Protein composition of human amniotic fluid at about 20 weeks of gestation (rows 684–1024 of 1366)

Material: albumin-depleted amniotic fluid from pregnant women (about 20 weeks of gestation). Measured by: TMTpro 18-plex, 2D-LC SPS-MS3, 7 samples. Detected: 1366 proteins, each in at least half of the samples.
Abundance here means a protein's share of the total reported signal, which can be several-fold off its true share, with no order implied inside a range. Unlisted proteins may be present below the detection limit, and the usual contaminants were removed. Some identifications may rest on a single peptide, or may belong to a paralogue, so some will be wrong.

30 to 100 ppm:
• ARHGAP1
• ASAH1
• CALM1
• CAPN2
• CD63
• CHGB
• CYTL1
• DPP3
• GALNT1
• GALNT5
• GALNT6
• GANAB
• GLUL
• GSS
• H2BC12
• HDGF
• HYOU1
• IGHV1-2
• IGHV1-46
• IGHV4-4
• LAMA4
• MYH14
• NAGLU
• PDIA4
• PLOD2
• PTPRG
• RAB1A
• REN
• RNASE4
• SERPINB6
• SERPINB7
• SOD2
• TAGLN2
• TPPP3

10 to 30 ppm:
• Ig-like domain-containing protein (A0A0G2JRQ6)
• ABHD14B
• ACE2
• ACP3
• ACTN1
• ACTR3
• ADAM10
• ADAMTS2
• ADAMTS4
• ADGRG1
• AGA
• AKR1A1
• ALDH1A1
• ALDOC
• ANGPTL1
• ANXA8
• ARF3
• ARG1
• ARHGDIB
• ARPC2
• ARPC4
• ART3
• ATP5F1A
• ATP5F1B
• B3GNT2
• B3GNT7
• BCHE
• BGN
• BLMH
• BLVRB
• BPNT1
• BPNT2
• CAB39
• CALD1
• CAND1
• CAPS
• CAPZA1
• CAPZB
• CCT8
• CD36
• CD46
• CD5L
• CDC42
• CDH3
• CDHR5
• CEACAM1
• CEACAM6
• CELA3A
• CFP
• CGREF1
• CHIT1
• CHODL
• CHST3
• CILP2
• CKB
• CLEC11A
• CLEC14A
• CLIC3
• CLIC4
• CLN5
• CLPS
• CLTB
• CNTN1
• COL2A1
• COL7A1
• COLEC10
• CPA4
• CPE
• CPN1
• CPQ
• CPXM1
• CPZ
• CRABP2
• CRISPLD2
• CRTAC1
• CSF1R
• CTRB1
• CTRC
• CTSA
• CTSH
• CTSL
• CUBN
• CUTA
• CYRIB
• DDAH2
• DLD
• DPYSL2
• DSTN
• ECRG4
• EFHD2
• EGFR
• EHD1
• EHD3
• EIF4A1
• EIF5A
• ENDOU
• EPHA4
• EPHB3
• EPPK1
• EPYC
• ERAP1
• ERO1A
• EXT2
• F11
• FABP3
• FAH
• FAM3D
• FCGR3A
• FGL2
• FLNC
• FOLR2
• FSCN1
• FUCA1
• GAA
• GBP6
• GDA
• GDI1
• GLO1
• GLRX
• GNS
• GOT1
• GPC1
• GPC3
• GPRC5C
• GRB2
• GSR
• GSTA1
• H1-4
• H2BC11
• HAVCR2
• HBD
• HBG2
• HBZ
• HGF
• HNRNPC
• HNRNPK
• HPR
• HPRT1
• HSPA13
• HSPD1
• HSPE1
• IDS
• IGHV1-24
• IGHV1-69D
• IGHV1-8
• IGHV2-70
• IGHV3-21
• IGHV3-23
• IGKV1-8
• IGKV3-7
• IGLV1-44
• IGLV11-55
• IGLV9-49
• IGSF1
• IL36RN
• ILF3
• ITGA1
• ITM2B
• JAM2
• JAM3
• JUP
• KLK11
• KLK13
• KLK6
• KLK8
• LAIR1
• LALBA
• LAMA5
• LAMC3
• LAMP1
• LAMP2
• LAP3
• LASP1
• LCAT
• LCN1P1
• LEG1
• LGALS7
• LIPF
• LOXL1
• LPO
• LSAMP
• LY6G6C
• MASP2
• MDH2
• MEGF8
• MET
• MFAP5
• MGAM
• MIF
• MMP14
• MUC7
• MYL12B
• MYLK
• MYOF
• NAXE
• NCAM2
• NCCRP1
• NECTIN4
• NEGR1
• NEO1
• NIBAN2
• NME1
• OAF
• OLFML2B
• OSMR
• OTUB1
• OXT
• PCDH1
• PCOLCE2
• PDGFRB
• PEA15
• PEBP4
• PGM1
• PLA2G15
• PLA2G7
• PLAUR
• PLXNB2
• PPIC
• PRDX3
• PRNP
• PROC
• PSCA
• PSG11
• PSG2
• PSG7
• PSMA1
• PSMA4
• PSMA6
• PSMA7
• PSMB1
• PTPA
• PTPRS
• PYGL
• RACK1
• RAN
• RAP1B
• RCN3
• REG1A
• RHOC
• RNASE2
• RNASE6
• RNH1
• RNPEP
• RPLP2
• S100A16
• S100P
• SELENOM
• SEMA4B
• SERBP1
• SERPINA12
• SERPINA2
• SERPINB5
• SERPINI1
• SFTPA2
• SFTPD
• SGCE
• SIAE
• SIGLEC14
• SIL1
• SKP1
• SLC38A10
• SLC44A4
• SMPDL3B
• SPINK7
• SRPX
• SSC5D
• STC2
• STIP1
• STMN1
• SUSD2
• SZT2
• TBCA
• TCP1
• TGFBR2
• THBS4
• TLN1
• TMEM132A
• TMEM132C
• TMPRSS11E
• TMPRSS2
• TNFRSF1A
• TNFRSF21
• TP53I3
• TPM1
• TPM3
• TUBB4B
• TYMP
• UBA1
• UBE2L3
• UBE2V1
• VAT1
• VMO1
• WNT5A
• YWHAH
• ZG16B

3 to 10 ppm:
• ACTR2
• ADAMTS5
• CNPY2
• CORO1A
• CRKL
• CSF1
• HTRA4
• LOXL3
• PSMA2
• TNFRSF14
• TWF2
• TXNDC17